== Oryza sativa LOC_Os12g38110, Importin-beta N-terminal domain containing protein, expressed ==

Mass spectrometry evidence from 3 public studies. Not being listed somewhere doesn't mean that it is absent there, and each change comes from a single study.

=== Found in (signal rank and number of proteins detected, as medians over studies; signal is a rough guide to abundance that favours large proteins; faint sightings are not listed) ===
anther | no. 820 of 1700 (1 study)
leaf (Oryza sativa with Magnaporthe oryzae) | no. 980 of 2300 (1 study)

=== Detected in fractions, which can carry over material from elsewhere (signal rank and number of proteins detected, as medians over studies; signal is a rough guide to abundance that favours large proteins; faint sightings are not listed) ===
etiolated seedling, plasma membrane | no. 260 of 1500 (1 study)
leaf, plasma membrane | no. 400 of 2000 (1 study)
leaf sheath, plasma membrane | no. 530 of 1900 (1 study)